== LPC O-16:1 ==

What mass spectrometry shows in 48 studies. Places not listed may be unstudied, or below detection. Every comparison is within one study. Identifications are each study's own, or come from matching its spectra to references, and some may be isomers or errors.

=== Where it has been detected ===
• blood plasma (Homo sapiens): 6 studies
• feces (Mus musculus): 3 studies
• liver (Mus musculus): 3 studies
• blood plasma (Mus musculus): 3 studies
• feces (Homo sapiens): 2 studies
• blood serum (Homo sapiens): 2 studies
• left ventricle (Homo sapiens): 2 studies
• basal ganglia (Mus musculus): 2 studies
• cerebellum (Mus musculus): 2 studies
• cerebral cortex (Mus musculus): 2 studies
• hippocampus (Mus musculus): 2 studies
• hypothalamus (Mus musculus): 2 studies
• medulla (Mus musculus): 2 studies
• midbrain (Mus musculus): 2 studies
• olfactory bulb (Mus musculus): 2 studies
• pons (Mus musculus): 2 studies
• thalamus (Mus musculus): 2 studies
• cecal contents (Mus musculus): 2 studies
• right ventricle (Ovis aries): 2 studies
• cultured cells (Trypanosoma brucei brucei): 2 studies
• skeletal muscle (Danio rerio): 1 study
• HEK293 cells (Homo sapiens): 1 study
• dedifferentiated liposarcoma cells (Homo sapiens): 1 study
• breast milk (Homo sapiens): 1 study
• jejunum lumen (Homo sapiens): 1 study
• bone (Homo sapiens): 1 study
• brain organoids (Homo sapiens): 1 study
• superior frontal grey matter (Homo sapiens): 1 study
• superior frontal white matter (Homo sapiens): 1 study
• superior parietal grey matter (Homo sapiens): 1 study
• superior parietal white matter (Homo sapiens): 1 study
• A375 cells (Homo sapiens): 1 study
• MIA PaCa-2 cells (Homo sapiens): 1 study
• RCC4 cells (Homo sapiens): 1 study
• gastroesophageal junction (Mus musculus): 1 study
• lung airways (Mus musculus): 1 study
• cecal contents (Mus musculus with Eggerthella lenta): 1 study
• large intestine contents (Mus musculus): 1 study
• large intestine contents (Mus musculus with Eggerthella lenta): 1 study
• small intestine contents (Mus musculus): 1 study
• small intestine contents (Mus musculus with Eggerthella lenta): 1 study
• heart (Mus musculus): 1 study
• blood serum (Mus musculus): 1 study
• portal vein plasma (Mus musculus): 1 study
• bone marrow-derived macrophages (Mus musculus): 1 study
• CD8+ T cells (Mus musculus): 1 study
• fruit (Prunus armeniaca): 1 study
• blood plasma (Rattus norvegicus): 1 study

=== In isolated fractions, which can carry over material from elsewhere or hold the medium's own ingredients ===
• heart, mitochondria (Mus musculus): 1 study
• skeletal muscle, mitochondria (Mus musculus): 1 study

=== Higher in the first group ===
• adipose tissue of wild-caught male Mozambique tilapia from Loskop Dam; pansteatitis vs healthy, in males: 8.7x (n=9)
• human iPSC-derived brain organoids; PTEN and TP53 knockout vs wild type, both 4 months old: 1.7x (n=5)
• human iPSC-derived brain organoids; PTEN, TP53, CDKN2A and CDKN2B knockout vs wild type, both 4 months old: 2x (n=5)
• patient-derived dedifferentiated liposarcoma cell lines; atorvastatin (72 h) vs untreated: 1.8x (n=18)
• human feces; colorectal cancer vs healthy controls: 1.9x (n=30)
• postmortem superior frontal grey matter of human brain; FTD with GRN mutation vs controls: 3.1x (n=6)

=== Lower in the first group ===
• human blood plasma; pancreatic cancer vs healthy: 2x (n=104)
• bone marrow-derived macrophages from mice; LPS plus IFNγ vs untreated: 6.6x (n=4)
• feces of infants and young children; age 2 months vs birth: 4.4x (n=40)
• feces of infants and young children; age 6 months vs birth: 4.3x (n=40)
• feces of infants and young children; age 24 months vs birth: 9.7x (n=40)
• feces of adult male C57BL/6 mice; Altered Schaedler flora colonization vs germ-free: 2.6x (n=6)
• feces of adult male C57BL/6 mice; specific pathogen free microbiota vs germ-free: 24x (n=6)